**NAD(P)H oxidoreductase RTN4IP1, mitochondrial (rtn4ip1), Danio rerio**

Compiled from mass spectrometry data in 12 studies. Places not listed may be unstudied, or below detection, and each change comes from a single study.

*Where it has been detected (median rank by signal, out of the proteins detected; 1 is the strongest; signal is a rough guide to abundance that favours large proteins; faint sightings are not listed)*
retina — #180 of 1300 (1 study)
ventricle — #640 of 5000 (1 study)
brain — #340 of 800 (1 study)
atrium — #980 of 5300 (1 study)
sperm — #1200 of 4700 (1 study)
PAC2 cells — #1800 of 6400 (1 study)
heart — #800 of 1200 (1 study)
embryo — #2100 of 5700 (2 studies, 1100 to 3100)
eye — #1600 of 2700 (1 study)
larval trunk — #2700 of 5700 (1 study)
larva — #2800 of 6000 (1 study)
liver — #2700 of 5200 (1 study)